# CDCA7L, Cell division cycle-associated 7-like protein in Homo sapiens

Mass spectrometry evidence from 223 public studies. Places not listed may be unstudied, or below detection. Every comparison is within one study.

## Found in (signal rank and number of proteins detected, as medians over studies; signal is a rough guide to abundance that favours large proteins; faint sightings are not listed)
- blastocyst — no. 460 of 5800 (1 study)
- embryonic stem cells — no. 1700 of 7100 (6 studies, 1100 to 3400)
- Merkel cell carcinoma xenograft tumor (Homo sapiens with Mus musculus) — no. 2200 of 11000 (1 study)
- induced pluripotent stem cells — no. 2000 of 7500 (16 studies, middle half 1600 to 2400)
- Flp-In T-REx 293 cells — no. 2300 of 8300 (1 study)
- H9 embryonic stem cells — no. 1800 of 4600 (1 study)
- MOLT-4 cells — no. 2100 of 5600 (2 studies, 1700 to 2500)
- pluripotent stem cells — no. 2200 of 5600 (1 study)
- MelJuSo cells — no. 2600 of 6700 (1 study)
- OVCAR-8 cells — no. 2600 of 6600 (1 study)
- T-ALL cells — no. 2800 of 7500 (1 study)
- iPSC-derived cardiomyocytes — no. 3000 of 8500 (2 studies, 3000 to 3100)
- fibroblasts — no. 2900 of 7600 (1 study)
- SUP-T1 cells — no. 1900 of 3100 (1 study)
- stem cell-derived cerebral organoids — no. 2600 of 5600 (1 study)
- embryoid bodies — no. 2900 of 7200 (1 study)
- iPS cells — no. 2300 of 4300 (3 studies, 1900 to 4100)
- Jurkat cells — no. 3100 of 7500 (7 studies, 2600 to 5100)
- SH-SY5Y cells — no. 3500 of 9400 (5 studies, 3400 to 5900)
- skeletal muscle fibers — no. 2100 of 3200 (1 study)
- OCI-Ly1 cells — no. 3400 of 7900 (1 study)
- MDA-MB-468 cells — no. 4000 of 11000 (1 study)
- SNU-C5 cells — no. 3400 of 8000 (1 study)
- iPSC-derived midbrain progenitor cells — no. 3200 of 6700 (1 study)
- CD8+ CAR-T cells — no. 3100 of 6400 (1 study)
- NT2-D1 cells — no. 2700 of 4800 (1 study)
- SNU-C5 cells (Homo sapiens with Escherichia coli) — no. 3800 of 9100 (1 study)
- cerebral organoids — no. 2900 of 5100 (2 studies, 2100 to 3600)
- HL-60 cells — no. 3000 of 5600 (2 studies, 2800 to 3300)
- neural progenitor cells — no. 3500 of 7300 (3 studies, 3100 to 4600)
- Huh7 cells — no. 3500 of 7400 (3 studies, 3200 to 6500)
- NCI-H660 cells — no. 4000 of 9500 (1 study)
- CD4+ T cells — no. 3600 of 7700 (2 studies, 2300 to 5000)
- U937 cells — no. 3500 of 6800 (2 studies, 3000 to 4000)
- THP-1 cells — no. 3300 of 6100 (3 studies, 3100 to 3900)
- trophectoderm-like cells — no. 4100 of 8600 (1 study)
- HCT116 cells — no. 3800 of 7300 (10 studies, middle half 3500 to 4500)
- HT-29 cells — no. 3800 of 7100 (2 studies, 3700 to 4000)
- iPSC-derived neurons — no. 3600 of 6300 (2 studies, 1700 to 5500)
- HK-2 cells (Homo sapiens with Severe acute respiratory syndrome coronavirus 2) — no. 3000 of 4300 (1 study)
- DLD-1 cells — no. 4400 of 8900 (3 studies, 4000 to 6600)
- MM.1S cells — no. 4000 of 7000 (3 studies, 3400 to 4300)
- MIA PaCa-2 cells — no. 4400 of 8600 (1 study)
- glioblastoma cells — no. 4100 of 7200 (1 study)
- 1321N1 cells — no. 5000 of 11000 (1 study)
- T-REx-293 cells — no. 4600 of 8900 (1 study)
- SK-N-BE(2) cells — no. 3600 of 5600 (1 study)
- NB4 cells — no. 3800 of 6000 (1 study)
- colon cancer cells — no. 3800 of 6100 (1 study)
- SW620 cells — no. 4200 of 7000 (2 studies)
- HEK293T cells — no. 4400 of 7800 (5 studies, 1900 to 5600)
- RKO cells — no. 4300 of 7300 (3 studies, 3500 to 4900)
- iPSC-derived cardiac cells — no. 4200 of 6800 (1 study)
- MD55A3 cells — no. 4400 of 7700 (1 study)
- RC-K8 cells — no. 4500 of 7800 (1 study)
- HEK293 cells — no. 4400 of 7200 (13 studies, middle half 3800 to 4500)
- SW480 cells — no. 4300 of 6900 (3 studies, 2200 to 5900)
- A375 cells — no. 4500 of 7400 (4 studies, 2600 to 4800)
- melanoma cells — no. 4500 of 7400 (1 study)
- OV231 cells — no. 4400 of 7200 (1 study)
- PEO1 cells — no. 4200 of 6300 (1 study)
- KM12 cells — no. 4300 of 6700 (1 study)
- NALM-6 cells — no. 4700 of 8100 (1 study)
- SNU-423 cells — no. 4300 of 6600 (1 study)
- foreskin fibroblasts — no. 4500 of 7200 (1 study)
- HAP1 cells — no. 4500 of 7200 (7 studies, 3200 to 5400)
- MDA-MB-231 cells — no. 4300 of 6400 (5 studies, 3600 to 5900)
- LS180 cells — no. 5600 of 11000 (1 study)
- U2OS cells — no. 4800 of 7800 (4 studies, 4200 to 6600)
- TEX cells — no. 4500 of 6800 (1 study)
- mobilized peripheral blood CD34+ cells — no. 5000 of 8300 (1 study)
- LNCaP cells — no. 5200 of 8800 (1 study)
- Flp-In 293 cells — no. 4800 of 7700 (1 study)
- glioma stem cells — no. 5100 of 8500 (2 studies, 4400 to 5800)
- LM2 cells — no. 4800 of 7400 (1 study)
- U1 cells (Homo sapiens with Human immunodeficiency virus 1) — no. 4500 of 6400 (1 study)
- Hep3B2.1-7 cells — no. 4600 of 6600 (1 study)
- HT-1080 cells — no. 5300 of 8500 (2 studies, 5200 to 5400)
- GAMG cells — no. 4900 of 7400 (1 study)
- 293T cells — no. 5000 of 7600 (1 study)
- gastric cancer cell lines — no. 5000 of 7500 (1 study)
- PC-3 cells — no. 5500 of 9000 (1 study)
- lymphoma cell lines — no. 5600 of 9100 (1 study)
- 293T cells (Homo sapiens with Severe acute respiratory syndrome coronavirus 2) — no. 5100 of 7600 (1 study)
- HMC3 cells — no. 5400 of 8200 (1 study)
- BLM cells — no. 5300 of 7700 (1 study)
- JJN-3 cells — no. 5600 of 8400 (1 study)
- OPM-2 cells — no. 5600 of 8100 (1 study)
- SK-MEL-28 cells — no. 6600 of 11000 (1 study)
- D283 Med cells — no. 6300 of 9600 (1 study)

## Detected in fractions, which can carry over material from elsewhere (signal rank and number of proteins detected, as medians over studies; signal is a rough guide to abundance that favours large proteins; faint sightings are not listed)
- HEK293 cells, chromatin — no. 1000 of 4500 (1 study)
- RPE1 cells, chromatin — no. 1000 of 4600 (1 study)
- Huh7 cells, nucleus — no. 1200 of 4200 (1 study)

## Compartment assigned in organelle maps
- nucleus, including nucleolus — HCC827 cells, MCF7 cells, NCI-H322 cells, U251 cells
- nucleus — NCI-H1975 cells, NCI-H2009 cells, NCI-H727 cells, HEK293 cells

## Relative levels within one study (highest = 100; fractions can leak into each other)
- HCC70 cells 100, HCC1954 cells 75, HCC1937 cells 64, BT-549 cells 56, down to SK-BR-3 cells 35
- SUM149PT cells 100, HCC38 cells 54, BT-20 cells 52, HCC1143 cells 46, down to MDA-MB-157 cells 28
- HCC2157 cells 100, HCC1937 cells 73, MDA-MB-468 cells 72, HCC1599 cells 71, down to MDA-MB-453 cells 44
- induced pluripotent stem cells 100, embryoid bodies 40, foreskin fibroblasts 21
- induced pluripotent stem cells 100, RKO cells 32, HT-29 cells 27
- embryonic stem cells 100, embryoid bodies 46, foreskin fibroblasts 43
- embryonic stem cells 100, foreskin fibroblasts 40, embryoid bodies 36
- KARPAS-45 cells 100, 380 cells 96, COG-LL-319h cells 95, A3 cells 90, down to DND-41 cells 17
- Jurkat cells 100, BLM cells 39, A431 cells 32, NCI-H2030 cells 29, down to LPS141 cells 16
- fractions of neural stem cells: nucleus 100, whole 41, cytosol 10
- fractions of HEK293T cells: REEP5-positive ER membrane vesicles 100, microsomes 32, whole 21

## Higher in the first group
- EBV infection (4 days) vs uninfected — primary B cells isolated from human peripheral blood and cultured — 1.5× (n=3)
- gefitinib-resistant HCC827/GR vs parental HCC827 — human HCC827 lung adenocarcinoma cells — quantified only in GR resistant (n=3)
- heat shock vs control — crude chromatin fraction of human HEK293 cells — 1.7× (n=3)
- heat shock followed by recovery vs control — crude chromatin fraction of human HEK293 cells — 1.6× (n=3)
- AOX expression in COX6B1 knockout vs COX6B1 knockout — human HEK293 cells — 1.9× (n=3)
- chronic heat stress 39 °C for 1 day vs 37 °C, wild type — human HEK293T cells — 1.8× (n=3)
- chronic heat stress 39 °C for 4 days vs 37 °C, wild type — human HEK293T cells — 1.5× (n=3)
- MG132 vs DMSO in complete medium — human HEK293T cells — 1.7× (n=4)
- MG132 (from 2 h after infection) vs no MG132, in vaccinia virus infection at 12 h — human HFFF-TERT fibroblasts — 2.9× (n=3)
- 6 h (S phase) vs 0 h after release from palbociclib arrest — human hTERT-RPE-1 cells synchronised with palbociclib — 1.3× (n=2)
- iPSC 201B7 vs parental dermal fibroblasts — human induced pluripotent stem cells 201B7 vs human dermal fibroblasts HDF1388 in culture — 18× (n=3)
- chronic BRAF-inhibitor resistant vs parental, both DMSO-treated — human K029A melanoma cells — 1.6× (n=3)
- pitavastatin plus GGPP vs pitavastatin alone, in BRAF-inhibitor resistant cells — human K029A melanoma cells — 1.7× (n=3)
- squamous cell carcinoma vs adenocarcinoma — early-stage non-small cell lung cancer tumours — 1.4× (n=32)
- large cell carcinoma vs adenocarcinoma — early-stage non-small cell lung cancer tumours — 1.3× (n=22)
- large cell neuroendocrine carcinoma vs adenocarcinoma — early-stage non-small cell lung cancer tumours — 3.5× (n=10)
- stimulation (anti-CD3/CD28, IL-12, IL-18, 18 h) vs IL-2 only — IL-2 expanded human MAIT cells isolated from blood and cultured — 2.1× (n=4)
- long-term estrogen-deprived (LTED) vs parental, both serum-starved and unstimulated — human MCF7 breast cancer cells — 7.7× (n=3)
- long-term estrogen-deprived (LTED) cells in their own estrogen-free medium vs parental cells in normal medium — human MCF7 breast cancer cells — quantified only in LTED (n=3)
- long-term estrogen deprivation vs parental regular medium — human MCF7 breast cancer cells — 6.7× (n=3)
- DNMT3L knockout vs wild type — chromatin-enriched fraction of human H9 naive pluripotent stem cells — 2× (n=3)
- 12 h after enzymatic dissociation vs undissociated monolayer — human induced pluripotent stem cell-derived retinal pigment epithelium monolayers — 1.6× (n=3)
- 48 h after enzymatic dissociation vs undissociated monolayer — human induced pluripotent stem cell-derived retinal pigment epithelium monolayers — 1.5× (n=3)
- MPP8 knockout vs non-targeting control — human SK-N-BE2 neuroblastoma cells expressing Cas9 — 1.6× (n=3)

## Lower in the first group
- 6 Gy irradiation (48 h) vs untreated, in PBRM1 knockout cells — human 1BR3-hTERT immortalized fibroblasts — 2.3× (n=2)
- vemurafenib (24 h) vs untreated — human A375 melanoma cells — 2× (n=3)
- gefitinib (48 h) vs untreated, both with BCL6 siRNA — human A431 epidermoid carcinoma cells — 1.3× (n=3)
- A. baumannii outer membrane vesicles (100 μg/ml, 3 h) vs PBS — human A549 lung epithelial cells — 1.5× (n=5)
- influenza A virus infection (18 h) vs mock — human A549 cells — 3.6× (n=3)
- IFN-beta deltaS13 10x vs mock — human A549 lung epithelial cells carrying an ISG15-promoter Renilla reporter (AIR cells) — 1.7× (n=3)
- SARS-CoV-2 infection (24 h) vs uninfected — human A549-ACE2 cells — 1.9× (n=2)
- ancestral SARS-CoV-2 (3 days) vs UV-inactivated ancestral virus — human Calu-3 lung adenocarcinoma cells — 1.3× (n=3)
- ancestral SARS-CoV-2 (3 days) vs not infected — human Calu-3 lung adenocarcinoma cells — 1.3× (n=3)
- alpha variant SARS-CoV-2 (3 days) vs not infected — human Calu-3 lung adenocarcinoma cells — 1.3× (n=3)
- day 25 vs day 0 of differentiation — human cerebral organoids derived from stem cells — 2.4× (n=4)
- day 43 vs day 0 of differentiation — human cerebral organoids derived from stem cells — 3.3× (n=4)
- day 70 vs day 0 of differentiation — human cerebral organoids derived from stem cells — 5× (n=4)
- day 120 vs day 0 of differentiation — human cerebral organoids derived from stem cells — 5.2× (n=4)
- cortical organoids (IDMA medium) vs undifferentiated iPSCs — 10-week cortical organoids differentiated from human induced pluripotent stem cells vs human induced pluripotent stem cells (UCLiOO017-A-1 line) — 19× (n=3)
- cortical organoids (BrainPhys medium) vs undifferentiated iPSCs — 10-week cortical organoids differentiated from human induced pluripotent stem cells vs human induced pluripotent stem cells (UCLiOO017-A-1 line) — 18× (n=3)
- covalent PIN1 inhibitor CL41 vs DMSO — cultured human cells — 1.7× (n=2)
- covalent PIN1 inhibitor CL71 vs DMSO — cultured human cells — 1.6× (n=2)
- Torin plus ATR inhibitor vs Torin alone — cultured human cells (FamB set) — 1.4× (n=4)
- FBL knockdown vs scrambled control, 48 h — cultured human cells — 1.7× (n=3)
- FBL knockdown vs scrambled control, 96 h — cultured human cells — 2.1× (n=3)
- 14 days of differentiation (PBS) vs undifferentiated — human neural stem cells differentiated in culture for 14 days vs human neural stem cells in culture — 1.8× (n=3)
- embryoid bodies vs iPSCs — embryoid bodies differentiated from human hi12 iPSCs vs human hi12 induced pluripotent stem cells — 2.5× (n=3)
- embryoid body differentiation vs undifferentiated stem cells — embryoid bodies differentiated from human H9 embryonic stem cells vs human H9 embryonic stem cells — 2.2× (n=3)
- embryoid body differentiation vs undifferentiated stem cells — embryoid bodies differentiated from human HS980 embryonic stem cells vs human HS980 embryonic stem cells — 2.8× (n=3)
- auxin-induced UPF1 depletion (24 h) vs DMSO — human HCT116 cells with auxin-inducible degron-tagged UPF1 — 2.3× (n=4)
- KRAS G13D vs wild-type KRAS expression — human HEK293 Flp-In T-REx cells with tetracycline-induced KRAS-APEX2 fusion — 1.7× (n=3)
- BI03058451 (1 µM, 24 h) vs DMSO — human HEK293 cells — 2.2× (n=3)
- cycloheximide (100 µg/ml, 24 h) vs DMSO — human HEK293 cells — 2.3× (n=3)
- CC-885 (1 µM, 24 h) vs DMSO — human HEK293 cells — 2.1× (n=3)
- COX6B1 knockout vs wild type — human HEK293 cells — 3.4× (n=3)
- ATP5F1B knockout vs wild type — human HEK293 cells — 2.2× (n=3)
- SDHA knockout vs control — human HEK293 cells — 2.5× (n=3)
- hypoxia (1% O2, 1 week) vs normoxia (21% O2) — human HEK293 wild-type cells — 3.5× (n=3)
- chronic heat stress 39 °C for 1 day vs 37 °C, Hsp90α knockout — human HEK293T cells — 1.5× (n=3)
- chronic heat stress 39 °C for 1 day vs 37 °C, Hsp90β knockout — human HEK293T cells — 1.9× (n=3)
- PSTK knockout vs wild type, both treated with BSO — human HT-1080 cells — quantified only in wild type + BSO (n=5)
- PHD2 and GSTP1 double knockout vs control — human HT29 colorectal cancer cells — 2.4× (n=3)
- replicative senescent vs proliferative, both ATP-supplemented — NP-40-insoluble fraction of human IMR90 lung fibroblasts — 1.7× (n=4)
- serum starvation (0.01% FBS, 1 day) vs complete medium — proliferative early-passage human IMR90 lung fibroblasts — quantified only in untreated (n=3)
- hydrogen peroxide (2 h, lysed 24 h later) vs untreated — proliferative early-passage human IMR90 lung fibroblasts — quantified only in untreated (n=3)
- replicative senescence vs proliferative cells — human IMR90 lung fibroblasts — 1.8× (n=4)
- replicative senescence vs proliferative, both treated with 8 uM Bortezomib for 4 h — human IMR90 lung fibroblasts — 1.6× (n=4)
- Ngn2-induced neurons (18 days) vs hiPSCs — human hiPSC-derived Ngn2-induced neurons vs human hiPSCs — 8.4× (n=2)
- differentiation time point 10 vs time point 1 — human iPSC-derived NGN2-induced glutamatergic neurons — 3.4× (n=2)
- day 1 vs day 0 of neuronal differentiation — H9 human embryonic stem cells differentiating into induced neurons by NGN2 induction — 1.8× (n=2)
- day 2 vs day 0 of neuronal differentiation — H9 human embryonic stem cells differentiating into induced neurons by NGN2 induction — 3.1× (n=2)
- day 4 vs day 0 of neuronal differentiation — H9 human embryonic stem cells differentiating into induced neurons by NGN2 induction — 6.6× (n=2)
- day 6 vs day 0 of neuronal differentiation — H9 human embryonic stem cells differentiating into induced neurons by NGN2 induction — 8.1× (n=2); this study has 3 more such comparisons
- day 7 of neuronal induction vs undifferentiated iPSCs — human iPSC-derived cells carrying doxycycline-inducible NGN2, cultured feeder-free — quantified only in iPSC (n=3)
- day 14 of neuronal induction vs undifferentiated iPSCs — human iPSC-derived cells carrying doxycycline-inducible NGN2, cultured feeder-free — 16× (n=3)
- day 60 vs day 5 of maturation, wild type — human iPSC-derived cardiomyocytes — 7.7× (n=3)
- day 60 vs day 5 of maturation, cTnC D65A mutant — human iPSC-derived cardiomyocytes — 8.2× (n=3)
- iPSC-derived endothelial cells (day 21) vs undifferentiated iPSCs — human iPSC-derived endothelial cells vs human induced pluripotent stem cells — 69× (n=3)
- day 17 of differentiation vs day 0 — human induced pluripotent stem cells differentiated into keratinocytes in culture — quantified only in Day 0 (n=5)
- day 3 of neuronal differentiation vs undifferentiated iPSCs — human KOLF2.1J iPSCs differentiated into neurons in culture — 5.9× (n=5)
- day 7 of neuronal differentiation vs undifferentiated iPSCs — human KOLF2.1J iPSCs differentiated into neurons in culture — quantified only in day 0 (n=5)
- day 10 of neuronal differentiation vs undifferentiated iPSCs — human KOLF2.1J iPSCs differentiated into neurons in culture — quantified only in day 0 (n=5)
- day 14 of neuronal differentiation vs undifferentiated iPSCs — human KOLF2.1J iPSCs differentiated into neurons in culture — quantified only in day 0 (n=5); this study has 2 more such comparisons
- day 1 vs day 0 of doxycycline-induced NGN3 differentiation — human NGN3-inducible iPSC-derived neurons (NGN3m line) differentiated in culture — 2.2× (n=3)
- day 3 vs day 0 of doxycycline-induced NGN3 differentiation — human NGN3-inducible iPSC-derived neurons (NGN3m line) differentiated in culture — quantified only in Day 0 (n=3)
- day 5 vs day 0 of doxycycline-induced NGN3 differentiation — human NGN3-inducible iPSC-derived neurons (NGN3m line) differentiated in culture — quantified only in Day 0 (n=3)
- day 4 of differentiation vs day 0 iPSCs — human Ff-I01 iPSCs differentiated into hepatocyte-like cells in 2D culture — 4.1× (n=2)
- day 7 of differentiation vs day 0 iPSCs — human Ff-I01 iPSCs differentiated into hepatocyte-like cells in 2D culture — 7.4× (n=3)
- day 9 of differentiation vs day 0 iPSCs — human Ff-I01 iPSCs differentiated into hepatocyte-like cells in 2D culture — 11× (n=3)
- day 11 of differentiation vs day 0 iPSCs — human Ff-I01 iPSCs differentiated into hepatocyte-like cells in 2D culture — 15× (n=3); this study has 3 more such comparisons
- pitavastatin (24 h) vs DMSO, in BRAF-inhibitor resistant cells — human K029A melanoma cells — 1.7× (n=3)
- pitavastatin (24 h) vs DMSO, in LacZ-expressing cells — chronically BRAF-inhibitor adapted human K029A melanoma cells — 1.4× (n=3)
- tamoxifen-resistant (TAMR) vs parental, both serum-starved and unstimulated — human MCF7 breast cancer cells — quantified only in parental 0 min (n=3)
- palbociclib (7 days) vs DMSO, in serum-containing medium — human MDA-MB-231 breast cancer cells — 3.5× (n=2)
- palbociclib (7 days) vs DMSO, serum-free medium for the last 24 h — human MDA-MB-231 breast cancer cells — 2.4× (n=3)
- doxycycline-induced CTTN knockdown vs uninduced — Mel-167 circulating melanoma tumor cell line with doxycycline-inducible CTTN shRNA — 2.7× (n=3)
- palbociclib (24 h) vs DMSO — human MM.1S multiple myeloma cells — 2.3× (n=2)
- YKL-06-102 (24 h) vs DMSO — human MM.1S multiple myeloma cells — 1.9× (n=2)
- IFN-γ (24 h) vs no IFN-γ, both with PTP4A1 siRNA — human NCI-H1944 lung adenocarcinoma cells — 1.5× (n=3)
- IFN-γ (48 h) vs no IFN-γ, both with PTP4A1 siRNA — human NCI-H1944 lung adenocarcinoma cells — 1.3× (n=3)
- compound T (48 h) vs DMSO — human NCI-H660 cells — 1.8× (n=3)
- day 21 neural stem cells vs day 0 iPSCs — 3D neural stem cell spheroids derived from human SBAD2 iPSCs by neural induction vs human SBAD2 induced pluripotent stem cells — quantified only in hiPSC D0 (n=5)
- 5 uM brequinar (7 days) vs DMSO — human PaTu-8902 pancreatic cancer cells — 1.9× (n=3)
- 5 uM brequinar (24 h) vs DMSO — human PaTu-8988T pancreatic cancer cells — 1.7× (n=3)
- day 3 vs day 0 of neuronal induction, 2D culture — human ReNcell neural stem cells differentiated into neurons — 4× (n=2)
- day 8 vs day 0 of neuronal induction, 2D culture — human ReNcell neural stem cells differentiated into neurons — 4.1× (n=2)
- day 18 vs day 0 of neuronal induction, 2D culture — human ReNcell neural stem cells differentiated into neurons — 4.2× (n=2)
- day 3 vs day 0 of neuronal induction, 3D culture — human ReNcell neural stem cells differentiated into neurons — 3.6× (n=2); this study has 2 more such comparisons
- CTCF degradation by IAA (12 h) vs untreated — human SEM B-cell acute lymphoblastic leukemia cells carrying an auxin-inducible degron on CTCF — 1.3× (n=3)
- CTCF degradation by IAA (24 h) vs untreated — human SEM B-cell acute lymphoblastic leukemia cells carrying an auxin-inducible degron on CTCF — 1.4× (n=3)
- CTCF degradation by IAA (48 h) vs untreated — human SEM B-cell acute lymphoblastic leukemia cells carrying an auxin-inducible degron on CTCF — 1.3× (n=3)
- FT671 vs DMSO, undifferentiated — human SH-SY5Y neuroblastoma cells — 6.2× (n=3)
- retinoic acid then retinoic acid plus TPA in 10% FBS for 6 days vs undifferentiated — human SH-SY5Y neuroblastoma cells — 2.1× (n=3)
- retinoic acid in 3% FBS for 6 days vs undifferentiated — human SH-SY5Y neuroblastoma cells — 2.3× (n=3)
- retinoic acid then retinoic acid plus TPA in 3% FBS for 6 days vs undifferentiated — human SH-SY5Y neuroblastoma cells — 2.5× (n=3)
- EPEC-1 TirAA infection (2 h) vs uninfected — human SNU-C5 colorectal cancer cells — 1.4× (n=2)
- 4 days vs 0 min of differentiation — human pluripotent stem cells differentiating into cerebral organoids — 1.4× (n=4)
- 8 days vs 0 min of differentiation — human pluripotent stem cells differentiating into cerebral organoids — 1.5× (n=4)
- acidic pH 6.4 vs pH 7.4, both in hypoxia — human SW1222 colorectal cancer cells — quantified only in hypoxia pH 7.4 (n=3)
- SW620 vs SW480 cells — human SW620 colorectal adenocarcinoma cells vs human SW480 colorectal adenocarcinoma cells — 1.8× (n=3)
- 40 nM bis-HTE-dd-cGAMP for 18 h vs untreated — human THP-1 monocytic cells — 2.1× (n=4)
- 2% DMSO vs N2B27 medium without DMSO — human naive pluripotent stem cells differentiated in 2D culture toward trophectoderm — 2.2×
- temozolomide for 6 days vs untreated — human U251 glioblastoma cells under continuous temozolomide treatment — 1.8× (n=5)
- temozolomide for 10 days vs untreated — human U251 glioblastoma cells under continuous temozolomide treatment — 1.6× (n=5)
- temozolomide for 13 days vs untreated — human U251 glioblastoma cells under continuous temozolomide treatment — 1.6× (n=5)
- H2O2 (60 min) vs untreated — chromatin fraction of human U2OS cells — 2.2× (n=4)
- Bardoxolone vs DMSO — human U2OS cells — 1.8× (n=4)

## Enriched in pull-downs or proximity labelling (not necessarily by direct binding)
- MAFG miniTurbo pull-down (DMSO) vs NLS-miniTurbo control — streptavidin pull-downs of biotinylated proteins from human HEK293T cells expressing miniTurbo fusions — quantified only in MAFG DMSO (n=2)
- EV RNA-tagged pull-down vs control, 3 h co-incubation — RNA-binding protein pull-downs from human Jurkat T cells co-incubated with EVs from RBE cells — 4× (n=3)
- H3K9me3-targeted ProtA-Turbo vs IgG-targeted control — streptavidin pull-downs after antibody-targeted ProtA-Turbo biotinylation in human U937 cells — 2.5× (n=3)

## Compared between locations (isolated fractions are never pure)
- fibroblasts vs iPSCs — Homo sapiens — 4.8× lower (n=3)
- foreskin fibroblasts vs H9 embryonic stem cells — Homo sapiens — 2.3× lower (n=3)
- foreskin fibroblasts vs HS980 embryonic stem cells — Homo sapiens — 2.5× lower (n=3)
- nuclear fraction vs cytoplasmic fraction — Homo sapiens HEK293F cells — quantified only in nucleus input (n=4)
- HT-29 cells vs iPSCs — Homo sapiens — 3.6× lower (n=3)
- hiPS cells vs HEK293 cells, both carrying inducible KRAB-dCas9 — Homo sapiens — 20× higher (n=3)
- nucleus vs whole cell input — human neural stem cells — 2.3× higher (n=4)
- nucleus vs cytosol — human neural stem cells — 9.4× higher (n=4)
- hSYN1::dTomato+ neurons vs SOX2::EGFP+ progenitors at day 60 — Homo sapiens — 2.9× lower (n=3)
- hSYN1::dTomato+ neurons vs SOX2::EGFP+ progenitors at day 90 — Homo sapiens — 2.8× lower (n=3)
- hSYN1::dTomato+ neurons vs SOX2::EGFP+ progenitors at day 120 — Homo sapiens — 2.4× lower (n=3)
- RKO cells vs iPSCs — Homo sapiens — 3.1× lower (n=3)

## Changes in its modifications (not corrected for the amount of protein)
- K151 acetylation (Q96GN5): MS-275 (3 µM, 24 h) vs untreated — human HAP1 cells — 2.4× higher (n=3)
- K151 acetylation (Q96GN5): HDAC2 knockout with catalytically inactive HDAC2 vs wild type — human HAP1 cells — 2.3× higher (n=3)
- K159 acetylation (Q96GN5): MS-275 (3 µM, 24 h) vs untreated — human HAP1 cells — 2.2× higher (n=3)
- K159 acetylation (Q96GN5): HDAC2 knockout with catalytically inactive HDAC2 vs wild type — human HAP1 cells — 2.2× higher (n=3)
- S105 and/or S108 phosphorylation (Q96GN5): cisplatin for 24 h vs untreated, V5-CT45 cells — human OVCAR5 ovarian cancer cells — 2× higher (n=4)
- S117 phosphorylation (Q96GN5): hypoxia and glucose deprivation vs normoxia and glucose-replete — human 5637 bladder cancer cells — 2.3× lower (n=3)
- S117 phosphorylation (Q96GN5): HBSS starvation (1 h) vs fed DMEM — human A549 cells — 1.8× lower (n=6)
- S117 phosphorylation (Q96GN5): 30 min anti-IgM stimulation vs unstimulated, both with DMSO solvent — human BL-2 Burkitt lymphoma cells — 1.3× lower (n=2)
- S117 phosphorylation (Q96GN5): MRTX1257 (24 h) vs DMSO — human NCI-H358 lung cancer cells — 1.5× lower (n=4)
- S117 phosphorylation (Q96GN5): vvDD-IL2 vaccinia virus infection vs mock — human PANC-1 pancreatic carcinoma cells — 1.7× lower (n=4)
- S117 phosphorylation (Q96GN5): 4 days vs 0 min of differentiation — human pluripotent stem cells differentiating into cerebral organoids — 1.5× lower (n=4)
- S117 phosphorylation (Q96GN5): 8 days vs 0 min of differentiation — human pluripotent stem cells differentiating into cerebral organoids — 1.6× lower (n=4)
- S117 phosphorylation (Q96GN5): LB-100 (4 µM, 12 h) vs untreated — human SW-480 colorectal adenocarcinoma cells — 1.7× lower (n=4)
- S138 phosphorylation (Q96GN5): MRTX1257 (24 h) vs DMSO — human NCI-H358 lung cancer cells — 2.6× lower (n=4)
- S138 phosphorylation (Q96GN5): okadaic acid vs untreated — human retinal pigment epithelial cells — 1.8× lower (n=3)
- S139 phosphorylation (Q96GN5): okadaic acid vs untreated — human retinal pigment epithelial cells — 1.3× lower (n=3)
- S139 phosphorylation (Q96GN5): DYRK1B-SFB overexpression (doxycycline, 36 h) vs DYRK1B control line — human RPE1 epithelial cells — 2.3× lower (n=2)
- S162 phosphorylation (Q96GN5): 30 min anti-IgM stimulation vs unstimulated, both with DMSO solvent — human BL-2 Burkitt lymphoma cells — 1.4× lower (n=2)
- S162 phosphorylation (Q96GN5): copanlisib plus subasumstat (24 h) vs vehicle control (24 h) — human pancreatic ductal adenocarcinoma cells — 2× lower (n=3)
- S21 phosphorylation (Q96GN5): activation for 6 h vs unstimulated — human Jurkat T cells — 1.9× lower (n=3)
- S21 phosphorylation (Q96GN5): activation for 18 h vs unstimulated — human Jurkat T cells — 1.7× lower (n=3)
- S261 phosphorylation (Q96GN5): 10% serum (10 min) vs untreated — human DLD-1 cells — 1.5× higher (n=4)
- S261 phosphorylation (Q96GN5): cisplatin for 24 h vs untreated, V5 control cells — human OVCAR5 ovarian cancer cells — 3.4× lower (n=4)
- S261 phosphorylation (Q96GN5): copanlisib (24 h) vs vehicle control (24 h) — human pancreatic ductal adenocarcinoma cells — 2.1× lower (n=3)
- S261 phosphorylation (Q96GN5): copanlisib plus subasumstat (24 h) vs vehicle control (24 h) — human pancreatic ductal adenocarcinoma cells — 2.4× lower (n=3)
- S321 phosphorylation (Q96GN5): 10% serum (10 min) vs untreated — human DLD-1 cells — 32× higher (n=4)
- T129 phosphorylation (Q96GN5): 30 min anti-IgM stimulation vs unstimulated, both with DMSO solvent — human BL-2 Burkitt lymphoma cells — 1.6× lower (n=2)
- T129 phosphorylation (Q96GN5): copanlisib (24 h) vs vehicle control (24 h) — human pancreatic ductal adenocarcinoma cells — 2.6× lower (n=3)
- T129 phosphorylation (Q96GN5): copanlisib plus subasumstat (24 h) vs vehicle control (24 h) — human pancreatic ductal adenocarcinoma cells — 2.5× lower (n=3)
- T77 and/or S79 phosphorylation (Q96GN5): SARS-CoV-2 infection (24 h) vs mock — human A549-ACE2 cells — 2.2× lower (n=3)